**pxpA 5-oxoprolinase subunit A, Staphylococcus aureus**

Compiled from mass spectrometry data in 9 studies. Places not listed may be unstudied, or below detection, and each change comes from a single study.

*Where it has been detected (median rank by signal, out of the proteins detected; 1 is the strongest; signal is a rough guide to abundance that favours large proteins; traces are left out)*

cultured cells: #850 of 1600 (6 studies, 540 to 1200)

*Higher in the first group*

stationary phase vs exponential phase, in Staphylococcus aureus NCTC8325 cultures in Mueller-Hinton broth: 2.8x (n=4)
6 h vs 3 h of growth, in cells of Staphylococcus aureus USA300 LAC grown in TSB: 1.9x (n=4)
16 h vs 3 h of growth, in cells of Staphylococcus aureus USA300 LAC grown in TSB: 2.9x (n=4)
growth on bovine serum vs growth on BHI, in Staphylococcus aureus JE2 (MRSA) cultures grown on agar: 8.2x (n=5)
growth in milk vs growth on BHI, in Staphylococcus aureus JE2 (MRSA) cultures grown on agar: 3.6x (n=5)

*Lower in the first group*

monensin-resistant mutant 2 vs susceptible parent strain, in Staphylococcus aureus USA300 JE2 strains grown in Mueller-Hinton broth: 2.3x (n=2)
monensin-resistant mutant 3 vs susceptible parent strain, in Staphylococcus aureus USA300 JE2 strains grown in Mueller-Hinton broth: 1.5x (n=2)
monensin-resistant mutant 4 vs susceptible parent strain, in Staphylococcus aureus USA300 JE2 strains grown in Mueller-Hinton broth: 3.6x (n=2)
500 µM 2,2-dipyridyl (6 h) vs untreated, in Staphylococcus aureus USA300 LAC wild-type cells grown in TSB: 4.1x (n=3)
6 µM L15 (5 h) vs DMSO, in Staphylococcus aureus USA300 Lac (JE2) cells: 1.7x (n=4)
growth in milk vs growth on bovine serum, in Staphylococcus aureus JE2 (MRSA) cultures grown on agar: 2.1x (n=5)